== At1g62850, Class I peptide chain release factor in Arabidopsis thaliana ==

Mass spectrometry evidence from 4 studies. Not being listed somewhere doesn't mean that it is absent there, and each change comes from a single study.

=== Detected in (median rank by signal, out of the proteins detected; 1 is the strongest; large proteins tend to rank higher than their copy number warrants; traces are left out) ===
  whole plant — rank 2600 of 10000 (1 study)

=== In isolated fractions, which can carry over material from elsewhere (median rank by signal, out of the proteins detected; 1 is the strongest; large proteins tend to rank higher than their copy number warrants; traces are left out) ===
  cell suspension culture, soluble fraction — rank 1500 of 6000 (1 study)

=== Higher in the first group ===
  24 h white light vs 0 h (etiolated) [whole seedlings of Arabidopsis thaliana Col-0 grown 3 days in the dark]: 3.7x (n=3)
  72 h white light vs 0 h (etiolated) [whole seedlings of Arabidopsis thaliana Col-0 grown 3 days in the dark]: 3.8x (n=3)
  96 h white light vs 0 h (etiolated) [whole seedlings of Arabidopsis thaliana Col-0 grown 3 days in the dark]: 4.7x (n=3)

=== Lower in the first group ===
  nitrogen starvation vs control with nitrogen [Arabidopsis thaliana Col-0 plants]: 2x (n=4)
  carbon starvation vs control with carbon, in atg5 knockout [Arabidopsis thaliana plants]: 2.5x (n=4)
  carbon starvation vs control with carbon, in atg8 nine-gene mutant [Arabidopsis thaliana plants]: 3.7x (n=4)